Title: addA (ATP-dependent helicase/nuclease subunit A), Clostridioides difficile

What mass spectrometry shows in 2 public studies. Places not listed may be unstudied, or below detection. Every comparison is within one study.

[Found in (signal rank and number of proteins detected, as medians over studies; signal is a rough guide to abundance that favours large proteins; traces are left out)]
  spores: rank 470 of 1100 (1 study)
  cultured cells (Clostridioides difficile with Agathobacter rectalis): rank 800 of 1700 (1 study)
  cultured cells: rank 1200 of 1900 (1 study)

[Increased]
  co-culture with Agathobacter rectalis vs mono-culture [Clostridioides difficile 630 grown anaerobically in mGAM medium]: 1.9x (n=4)